**Podocalyxin (PODXL), Bos taurus**

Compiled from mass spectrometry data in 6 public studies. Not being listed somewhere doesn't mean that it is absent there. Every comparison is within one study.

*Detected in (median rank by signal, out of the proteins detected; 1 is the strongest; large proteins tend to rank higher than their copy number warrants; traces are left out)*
* endometrial epithelial cells — #130 of 1700 (1 study)
* MDBK cells (Bos taurus with Caprine alphaherpesvirus 1) — #560 of 3100 (1 study)
* MDBK cells — #690 of 3100 (1 study)
* kidney — #1300 of 5200 (1 study)
* testis — #1800 of 4400 (1 study)

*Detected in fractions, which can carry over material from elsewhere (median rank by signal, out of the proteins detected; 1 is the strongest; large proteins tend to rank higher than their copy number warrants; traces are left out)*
* milk, extracellular vesicles — #120 of 500 (1 study)
* heart, mitochondria — #880 of 3500 (1 study)